Saccharomyces cerevisiae REE1 (Regulation of enolase protein 1)

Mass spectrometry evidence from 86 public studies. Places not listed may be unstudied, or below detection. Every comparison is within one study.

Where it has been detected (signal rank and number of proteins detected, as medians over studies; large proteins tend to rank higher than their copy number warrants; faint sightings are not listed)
colonies  rank 520 of 2500 (1 study)
cultured cells  rank 730 of 2900 (80 studies, middle half 480 to 1000)

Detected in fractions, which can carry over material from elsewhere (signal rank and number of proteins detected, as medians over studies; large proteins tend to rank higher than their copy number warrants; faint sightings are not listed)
cultured cells, cytosol  rank 78 of 2600 (1 study)
cultured cells, 6,000 g pellet  rank 190 of 4000 (1 study)
cultured cells, 12,000 g pellet  rank 220 of 3600 (1 study)
cultured cells, 24,000 g pellet  rank 260 of 3400 (1 study)
cultured cells, 3,000 g pellet  rank 300 of 3900 (1 study)
cultured cells, 1,000 g pellet  rank 310 of 3900 (1 study)
cultured cells, vacuoles  rank 280 of 2000 (1 study)
cultured cells, soluble fraction  rank 400 of 2700 (2 studies, 300 to 490)

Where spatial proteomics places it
cytosol  yeast cells

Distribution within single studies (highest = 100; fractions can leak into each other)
fractions of cultured cells: 30 kDa filter retentate 100, 50 kDa filter retentate 66, 100 kDa filter retentate 19
fractions of cultured cells: cytosol 100, 6,000 g pellet 23, 3,000 g pellet 20, 12,000 g pellet 17, down to 1,000 g pellet 12

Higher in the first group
whi2 deletion vs wild type, in Saccharomyces cerevisiae P1 strain colonies grown 4 days on GMA medium: 1.7-fold (n=3)
psr1 psr2 double deletion vs wild type, in Saccharomyces cerevisiae P1 strain colonies grown 4 days on GMA medium: 2.3-fold (n=3)
rpn4 deletion vs wild type, both untreated, in wild-type Saccharomyces cerevisiae cells grown in SCD medium: 1.6-fold (n=4)
Hsf1 depletion with Msn2/Msn4 deletion vs wild type, at 37 °C for 60 min, in Saccharomyces cerevisiae cells: 3-fold (n=3)
2 h glycerol at 37°C vs glucose, wild type, in Saccharomyces cerevisiae BY4741 cells: 2.8-fold (n=4)
pho81 deletion vs wild type, both under phosphate starvation, in Saccharomyces cerevisiae W303-derived yeast cells: 1.7-fold (n=3)
atg13 pho81 double deletion vs wild type, both under phosphate starvation, in Saccharomyces cerevisiae W303-derived yeast cells: 1.6-fold (n=3)
desiccated and rehydrated soluble fraction vs total lysate, in clarified lysate of Saccharomyces cerevisiae BY4742 cells from log-phase culture: 2-fold (n=3)
ethanol vs glucose as carbon source, wild type, in Saccharomyces cerevisiae cells: 5.3-fold (n=4)
oleate vs glucose as carbon source, in whole cells of Saccharomyces cerevisiae strain BY4741: 2.5-fold (n=4)
prior heat shock vs no heat shock, 1 h glucose starvation, in haploid Saccharomyces cerevisiae cells grown in SCD medium: 1.9-fold (n=4)
37 °C vs 23 °C in wild type, in mitochondria isolated from Saccharomyces cerevisiae YPH499 cells: 2.3-fold (n=4)

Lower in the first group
tunicamycin (4 h) vs untreated, in wild-type Saccharomyces cerevisiae cells grown in SCD medium: 1.9-fold (n=4)
tunicamycin (4 h) vs untreated, in rpn4 deletion cells, in wild-type Saccharomyces cerevisiae cells grown in SCD medium: 1.5-fold (n=4)
2 h recovery vs YPE growth, wild type, in Saccharomyces cerevisiae cells: 1.5-fold (n=3)
2 ug/ml tunicamycin (3 h) vs untreated, in whole-cell homogenate of Saccharomyces cerevisiae (strain SSY122) cells grown in SCD medium: 1.7-fold (n=3)

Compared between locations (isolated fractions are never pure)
Elo3-isolated ER membranes vs whole cell lysate, in Saccharomyces cerevisiae cells expressing Elo3 bait grown in SCD complete medium: 1.3-fold lower (n=3)